**H2BC11 Histone H2B type 1-J, Homo sapiens [P06899]**

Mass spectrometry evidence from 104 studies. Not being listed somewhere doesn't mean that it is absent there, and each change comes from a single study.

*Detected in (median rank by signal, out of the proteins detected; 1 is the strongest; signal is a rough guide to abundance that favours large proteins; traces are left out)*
* SEM cells: no. 5 of 8100 (1 study)
* LGG275 astrocytoma cells: no. 17 of 5300 (1 study)
* T-ALL cells: no. 12 of 2100 (1 study)
* skin tumor: no. 8 of 530 (1 study)
* differentiated SH-SY5Y cells: no. 14 of 1300 (1 study)
* MCF7-TR cells: no. 16 of 1300 (1 study)
* HSC-6 cells: no. 26 of 3200 (1 study)
* EBC-1 cells: no. 39 of 7100 (1 study)
* craniopharyngioma: no. 35 of 3600 (1 study)
* cultured adipocytes: no. 53 of 6000 (1 study)
* SCC-25 cells: no. 41 of 3300 (1 study)
* sural nerve: no. 31 of 920 (1 study)
* kidney tubules: no. 89 of 5000 (1 study)
* cartilage: no. 35 of 620 (1 study)
* C-33 A cells: no. 57 of 1400 (1 study)
* EGI-1 cells: no. 130 of 5800 (1 study)
* IMR-90 cells: no. 160 of 8500 (1 study)
* iPSC-derived podocytes: no. 140 of 3400 (1 study)
* ascending colon: no. 120 of 2300 (1 study)
* LN-229 cells: no. 140 of 2900 (1 study)
* WM-266-4 cells: no. 130 of 2500 (1 study)
* HCCLM3 cells: no. 200 of 5800 (1 study)
* SiHa cells: no. 100 of 1400 (1 study)
* iPS cells: no. 180 of 3800 (2 studies, 160 to 190)
* BE(2)-C cells: no. 350 of 7400 (1 study)
* Ramos cells: no. 290 of 4500 (3 studies, 17 to 1600)
* thrombus: no. 220 of 2300 (1 study)
* BEAS-2B cells: no. 250 of 2500 (1 study)
* distal colon: no. 220 of 1600 (1 study)
* AMO-1 cells: no. 290 of 2600 (1 study)
* proximal colon: no. 230 of 1600 (1 study)
* terminal ileum: no. 240 of 1500 (1 study)
* jejunum: no. 98 of 160 (1 study)
* palmar fascia: no. 97 of 160 (1 study)
* substantia nigra: no. 590 of 5200 (1 study)
* glomerulus: no. 310 of 1400 (2 studies, 90 to 520)
* RPMI 8226 cells: no. 670 of 4900 (1 study)
* hair shaft: no. 200 of 440 (1 study)
* LNCaP-abl cells: no. 430 of 1900 (1 study)
* Ishikawa cells: no. 840 of 6800 (1 study)
* skeletal muscle myotubes: no. 630 of 3300 (1 study)
* BPH1 cells: no. 440 of 1600 (1 study)
* medulla-derived Silk-Ovarioids: no. 280 of 580 (1 study)
* lymph node perfusate: no. 450 of 1500 (1 study)
* SW480 and SW620 cells: no. 720 of 3700 (1 study)
* urothelial tumor cells: no. 730 of 3700 (1 study)
* myospheres: no. 600 of 2500 (1 study)
* CD4+ CAR-T cells: no. 910 of 5100 (1 study)
* urothelial tumoroids: no. 790 of 3800 (1 study)
* iPSC-derived neural stem cells (Homo sapiens with Zika virus): no. 500 of 1500 (1 study)
* pancreatic cancer cell lines: no. 790 of 3500 (1 study)
* cortex-derived Silk-Ovarioids: no. 330 of 580 (1 study)
* kidney cortex: no. 1100 of 6200 (1 study)
* HepaRG cells: no. 670 of 2200 (1 study)
* mural thrombus: no. 610 of 1700 (1 study)
* motor cortex: no. 840 of 3000 (1 study)
* iPSC-derived neural stem cells (Homo sapiens with Dengue virus): no. 620 of 1500 (1 study)
* coronary artery smooth muscle cells: no. 970 of 3600 (2 studies, 860 to 1100)
* iPSC-derived cortical neurons: no. 1100 of 4600 (1 study)
* iPSC-derived neural stem cells: no. 660 of 1500 (1 study)
* KMS-34 cells: no. 1200 of 4700 (1 study)
* RC-K8 cells: no. 1700 of 7800 (1 study)
* trophoblast stem cells: no. 1500 of 4400 (1 study)
* feces (microbial community with Homo sapiens): no. 780 of 1200 (2 studies, 530 to 1000)
* WI-38 cells: no. 1200 of 2500 (1 study)
* CD8+ CAR-T cells: no. 2000 of 6400 (1 study)
* embryoid bodies: no. 2400 of 7200 (1 study)
* infrarenal aorta: no. 1500 of 2300 (1 study)
* LPS141 cells: no. 2700 of 6600 (1 study)
* right atrium: no. 2500 of 5200 (1 study)
* cortical organoids: no. 2600 of 4800 (1 study)
* NCI-H2030 cells: no. 3100 of 6200 (1 study)
* RKO cells: no. 3400 of 7000 (1 study)
* head and neck squamous cell carcinoma tumor: no. 4600 of 9200 (1 study)
* foreskin fibroblasts: no. 4100 of 7200 (1 study)
* SK-MEL-2 cells: no. 3900 of 6600 (1 study)
* cultured breast cell line: no. 4600 of 6900 (1 study)

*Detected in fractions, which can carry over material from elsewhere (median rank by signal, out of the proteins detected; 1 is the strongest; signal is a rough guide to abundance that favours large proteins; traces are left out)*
* circulating angiogenic cells, culture medium: no. 4 of 1100 (1 study)
* Jurkat cells, extracellular vesicles: no. 13 of 1600 (1 study)
* K562 cells, extracellular vesicles: no. 23 of 1200 (1 study)
* HEK293 cells, chromatin: no. 68 of 4500 (1 study)
* fetal cortex cerebroids, cellular CHAPS-soluble fraction: no. 54 of 2700 (1 study)
* skin, cellular extract: no. 40 of 1500 (1 study)
* fetal cortex cerebroids, soluble ECM fraction: no. 110 of 2800 (1 study)
* AGS cells, extracellular vesicles (Homo sapiens with Helicobacter pylori): no. 82 of 1600 (1 study)
* pancreatic cancer cell lines, nucleus: no. 110 of 2800 (1 study)
* AGS cells, extracellular vesicles: no. 85 of 1400 (1 study)
* coronary artery endothelial cells, nucleus: no. 98 of 1200 (1 study)
* wound fluid, peptides below 30 kDa: no. 31 of 110 (1 study)
* gastric mucus, mucus: no. 100 of 970 (1 study)
* primary NK cells, extracellular vesicles: no. 140 of 1700 (1 study)
* 16HBE14o- cells, extracellular vesicles: no. 110 of 830 (1 study)
* HEK293T cells, polyG inclusions: no. 120 of 520 (1 study)
* LN-308 cells, culture medium: no. 260 of 1100 (1 study)
* HEK293 cells, nucleoplasm: no. 510 of 3400 (1 study)
* placenta, extracellular matrix: no. 320 of 1100 (1 study)
* 3D bone model, culture medium: no. 470 of 2300 (1 study)
* pancreatic cancer cell lines, cell surface: no. 840 of 3600 (1 study)
* HCT116 cells, membranes: no. 880 of 3800 (1 study)
* retinal pigment epithelium, mitochondria-enriched fraction: no. 920 of 4100 (1 study)

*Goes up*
* human 22Rv1 prostate cancer cells expressing CRISPRi | PTGES3 CRISPRi knockdown vs control sgRNA | 1.5× (n=3)
* albumin-depleted amniotic fluid from pregnant women | about 26 weeks vs about 20 weeks of gestation | 1.3× (n=7)
* high-abundance-protein-depleted serum from adult humans | COVID-19 patients vs healthy controls | 1.9× (n=7)
* infrarenal abdominal aorta tissue from human adults | aneurysm tissue without thrombus vs control aorta | 26× (n=5)
* human MOLM-14 acute myeloid leukemia cells | 100 nM crenolanib vs DMSO control | 1.6× (n=3)
* human MOLM-14 acute myeloid leukemia cells | crenolanib plus HPI-1 combination vs DMSO control | 1.4× (n=3)
* human SK-MEL-2 melanoma cells | CDS2 knockout vs control sgRNA | 2× (n=4)

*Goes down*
* human A549 lung carcinoma cells | cisplatin vs dimethylformamide vehicle | 1.7× (n=5)
* albumin-depleted amniotic fluid from pregnant women | about 31-33 weeks vs about 26 weeks of gestation | 1.5× (n=7)
* human HAP1 wild-type cells | IFNγ vs untreated | 2.3× (n=3)
* human hiPSC-derived Ngn2-induced neurons vs human hiPSCs | Ngn2-induced neurons (18 days) vs hiPSCs | 2.6× (n=2)
* human Ff-I01 iPSCs differentiated into hepatocyte-like cells in 2D culture | day 21 of differentiation vs day 0 iPSCs | 2.4× (n=3)
* NP-40-soluble proteins of human K562 cells | heat shock (0 h recovery) vs mock shock | 1.6× (n=3)
* NP-40-soluble proteins of human K562 cells | heat shock (3 h recovery) vs mock shock | 2.2× (n=3)
* culture medium of human kidney PDGFRβ+ mesenchymal cells | TGF-β1 (96 h) vs untreated | 1.9× (n=3)
* human RPE1 cells arrested in G1 with palbociclib | palbociclib 6 days vs 2 days | 1.4× (n=3)
* human RPE1 cells arrested in G1 with palbociclib | palbociclib alone (enlarged) vs palbociclib plus Torin1 for 6 days | 2.3× (n=3)
* human RPE1 cells arrested in G1 with palbociclib | enlarged cells vs contact-inhibited cells, both in palbociclib for 6 days | 2× (n=3)

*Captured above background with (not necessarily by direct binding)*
* GFP pull-downs from human cells | full-length MKLP2-GFP pull-down vs GFP alone | 4× (n=3)
* EdU-labelled chromatin pull-downs from human cultured cells | 1 µM EdU vs no EdU | quantified only in 1 µM EdU (n=3)
* EdU-labelled chromatin pull-downs from human cultured cells | 50 µM EdU vs no EdU | quantified only in 50 µM EdU (n=3)
* Strep-tag pull-downs from human HEK293 cells | One-STrEP-LGP2 pull-down vs One-STrEP-Cherry pull-down | quantified only in LGP2 bait (n=3)
* streptavidin pull-downs of APEX2-biotinylated proteins from human HEK293 Flp-In cells | DOR-APEX2 pull-down vs cytoplasmic GFP-APEX2 pull-down, both with non-targeting siRNA | 3.2× (n=3)
* human HEK293T cells, nucleus proximity-labeling samples | BmTyr with Cu labeling vs untransfected | 4.2× (n=3)
* anti-FLAG pull-downs from human HEK293T cells transiently transfected with 3xFLAG constructs | 3xFLAG-DIDO1 pull-down vs empty vector | 190× (n=3)
* anti-FLAG pull-downs from human HEK293T cells transiently transfected with 3xFLAG constructs | 3xFLAG-DIDO2 pull-down vs empty vector | 57× (n=3)
* anti-FLAG pull-downs from human HEK293T cells transiently transfected with 3xFLAG constructs | 3xFLAG-DIDO3 pull-down vs empty vector | 80× (n=3)
* anti-FLAG pull-downs from human HEK293T cells transiently transfected with 3xFLAG constructs | 3xFLAG-DIDO3 ΔSPOC pull-down vs empty vector | 110× (n=3)
* anti-RPA70 immunoprecipitates from FACS-sorted G1-phase human U-2 OS FUCCI cells vs anti-IgG control immunoprecipitates from FACS-sorted G1-phase human U-2 OS FUCCI cells | RPA70 pull-down vs IgG control | 3.6× (n=4)

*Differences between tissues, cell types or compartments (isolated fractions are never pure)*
* Homo sapiens | HT-29 cells vs iPSCs | 1.7× higher (n=3)
* sorted cells of the IDH1-mutant astrocytoma-derived line LGG275 after growth factor withdrawal | CD44-negative GLAST-negative oligodendrocyte-like cells vs CD44-positive GLAST-positive astrocyte-like cells | 2× higher (n=3)
* Homo sapiens | SCC-25 cells vs HSC-6 cells | 1.5× lower (n=3)